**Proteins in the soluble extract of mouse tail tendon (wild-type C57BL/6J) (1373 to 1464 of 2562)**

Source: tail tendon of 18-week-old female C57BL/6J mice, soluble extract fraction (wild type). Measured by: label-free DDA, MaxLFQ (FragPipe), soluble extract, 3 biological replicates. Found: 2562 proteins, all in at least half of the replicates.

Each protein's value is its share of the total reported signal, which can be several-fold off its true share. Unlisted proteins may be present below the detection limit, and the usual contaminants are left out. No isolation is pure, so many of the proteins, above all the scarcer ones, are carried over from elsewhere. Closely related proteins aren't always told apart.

Symbol,Protein,Amount (ppm),Seen in
Clpp,"ATP-dependent Clp protease proteolytic subunit, mitochondrial",58,3/3
Adpgk,ADP-dependent glucokinase,58,3/3
Rsu1,Ras suppressor protein 1,58,3/3
Mcpt4,Mast cell protease 4,58,2/3
Rhob,Rho-related GTP-binding protein RhoB,58,3/3
Map1lc3a,Microtubule-associated protein 1 light chain 3 alpha,58,3/3
Tram1,Translocating chain-associated membrane protein 1,58,3/3
Ddx6,Probable ATP-dependent RNA helicase DDX6,58,3/3
Tomm70,Mitochondrial import receptor subunit TOM70,58,3/3
Ctsb,Cathepsin B,58,3/3
Ndufs8,"NADH dehydrogenase [ubiquinone] iron-sulfur protein 8, mitochondrial",58,3/3
Srsf6,Serine/arginine-rich splicing factor 6,57,3/3
Exoc3,Exocyst complex component 3,57,2/3
H2ac21,Histone H2A type 2-B,57,3/3
Lrp1b,Low-density lipoprotein receptor-related protein 1B,57,3/3
Stxbp3,Syntaxin-binding protein 3,57,3/3
Galk1,Galactokinase,57,3/3
Svil,Supervillin,57,3/3
Ndufb9,NADH dehydrogenase [ubiquinone] 1 beta subcomplex subunit 9,57,3/3
Dnajb4,DnaJ homolog subfamily B member 4,57,3/3
Usp5,Ubiquitin carboxyl-terminal hydrolase 5,57,3/3
Lama5,Laminin subunit alpha-5,57,2/3
Gpd2,"Glycerol-3-phosphate dehydrogenase, mitochondrial",57,3/3
Ppp2r5a,Serine/threonine-protein phosphatase 2A 56 kDa regulatory subunit alpha isoform,57,2/3
Map6,Microtubule-associated protein 6,57,2/3
Lrpprc,"Leucine-rich PPR motif-containing protein, mitochondrial",57,3/3
Egfr,Epidermal growth factor receptor,57,3/3
Tmed5,Transmembrane emp24 domain-containing protein 5,57,3/3
Cat,Catalase,57,3/3
Acan,Aggrecan core protein,56,3/3
Cryzl2,Quinone oxidoreductase-like protein 2,56,3/3
Top2b,DNA topoisomerase 2-beta,56,3/3
Fmo1,Flavin-containing monooxygenase 1,56,3/3
Csrp2,Cysteine and glycine-rich protein 2,56,3/3
Ccdc90b,"Coiled-coil domain-containing protein 90B, mitochondrial",56,3/3
Cul5,Cullin-5,56,3/3
Aldh3a1,"Aldehyde dehydrogenase, dimeric NADP-preferring",56,3/3
Ndufs6,"NADH dehydrogenase [ubiquinone] iron-sulfur protein 6, mitochondrial",56,3/3
Acbd3,Golgi resident protein GCP60,56,3/3
Cpt2,"Carnitine O-palmitoyltransferase 2, mitochondrial",55,3/3
Emc2,ER membrane protein complex subunit 2,55,3/3
Jchain,Immunoglobulin J chain,55,3/3
Cops6,COP9 signalosome complex subunit 6,55,3/3
Aimp1,Aminoacyl tRNA synthase complex-interacting multifunctional protein 1,55,3/3
Reck,Reversion-inducing cysteine-rich protein with Kazal motifs,55,3/3
Nme3,Nucleoside diphosphate kinase 3,55,3/3
Ccs,Copper chaperone for superoxide dismutase,55,3/3
Septin6,Septin-6,55,3/3
S100a11,Protein S100-A11,55,3/3
Asph,Aspartyl/asparaginyl beta-hydroxylase,55,3/3
Phgdh,D-3-phosphoglycerate dehydrogenase,55,3/3
Pgam5,"Serine/threonine-protein phosphatase PGAM5, mitochondrial",55,3/3
Otub1,Ubiquitin thioesterase OTUB1,55,3/3
Cbr3,Carbonyl reductase [NADPH] 3,55,3/3
Tomm40,Mitochondrial import receptor subunit TOM40 homolog,55,3/3
Ccar2,Cell cycle and apoptosis regulator protein 2,55,3/3
Prrx1,Paired mesoderm homeobox protein 1,54,3/3
Eif4g1,Eukaryotic translation initiation factor 4 gamma 1,54,3/3
Sf3b1,Splicing factor 3B subunit 1,54,3/3
Emb,Embigin,54,3/3
Luc7l2,Putative RNA-binding protein Luc7-like 2,54,2/3
Chmp6,Charged multivesicular body protein 6,54,3/3
Srsf10,Serine/arginine-rich splicing factor 10,54,3/3
Rad23b,UV excision repair protein RAD23 homolog B,54,3/3
Fmo2,Dimethylaniline monooxygenase [N-oxide-forming] 2,54,3/3
Itih4,"Inter alpha-trypsin inhibitor, heavy chain 4",54,3/3
Hrg,Histidine-rich glycoprotein,54,3/3
Fcgrt,IgG receptor FcRn large subunit p51,54,3/3
Ptp4a2,Protein tyrosine phosphatase type IVA 2,54,3/3
Mmp2,72 kDa type IV collagenase,53,3/3
Cnpy2,Protein canopy homolog 2,53,3/3
Tmem11,"Transmembrane protein 11, mitochondrial",53,3/3
Cthrc1,Collagen triple helix repeat-containing protein 1,53,3/3
Preb,Guanine nucleotide-exchange factor SEC12,53,3/3
Pitrm1,"Presequence protease, mitochondrial",53,3/3
Tm9sf3,Transmembrane 9 superfamily member 3,53,3/3
Naca,"Nascent polypeptide-associated complex subunit alpha, muscle-specific form",53,3/3
Tmem63a,Mechanosensitive cation channel TMEM63A,53,3/3
Lgals9,Galectin-9,53,3/3
Acsf2,"Medium-chain acyl-CoA ligase ACSF2, mitochondrial",53,3/3
Stxbp6,Syntaxin binding protein 6 (amisyn),53,3/3
Tgfbr3,Transforming growth factor beta receptor type 3,53,3/3
Cops8,COP9 signalosome complex subunit 8,53,3/3
Hyou1,Hypoxia up-regulated protein 1,53,3/3
Sorbs3,Vinexin,53,3/3
Epha2,Ephrin type-A receptor 2,53,3/3
Ctsk,Cathepsin K,53,3/3
Scamp3,Secretory carrier-associated membrane protein 3,53,2/3
Samhd1,Deoxynucleoside triphosphate triphosphohydrolase SAMHD1,53,3/3
Cstb,Cystatin-B,53,3/3
Lyve1,Lymphatic vessel endothelial hyaluronic acid receptor 1,53,3/3
Hook3,Protein Hook homolog 3,53,3/3